**Caenorhabditis elegans pis-1 PIS (Pax-2, IA-1/6, Smad-2 interacting protein) homolog**

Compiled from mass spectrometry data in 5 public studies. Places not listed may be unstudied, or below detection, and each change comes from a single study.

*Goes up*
day 6 vs day 0, wild type [insoluble protein aggregates from Caenorhabditis elegans]: 2.4-fold (n=3)
ufd-3 mutant vs wild type [whole Caenorhabditis elegans worms]: 2.7-fold (n=3)
ncl-1 RNAi vs control RNAi at adult day 2 [whole adult Caenorhabditis elegans worms fed E. coli HT115]: 3.7-fold (n=5)
adult day 12 vs adult day 2, both control RNAi [whole adult Caenorhabditis elegans worms fed E. coli HT115]: 5.3-fold (n=5)

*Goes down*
cisplatin (300 ug/ml, 6 h) vs untreated [1-day-old adult Caenorhabditis elegans wild-type worms]: 1.6-fold (n=4)

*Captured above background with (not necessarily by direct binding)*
Sip1 pull-down vs pre-immune serum control, at 37 °C [antiserum co-immunoprecipitations from lysate of mixed-stage Caenorhabditis elegans worms]: quantified only in Sip1 37 °C (n=3)
Hsp16.2 pull-down vs pre-immune serum control, at 37 °C [antiserum co-immunoprecipitations from lysate of mixed-stage Caenorhabditis elegans worms]: quantified only in Hsp16.2 37 °C (n=3)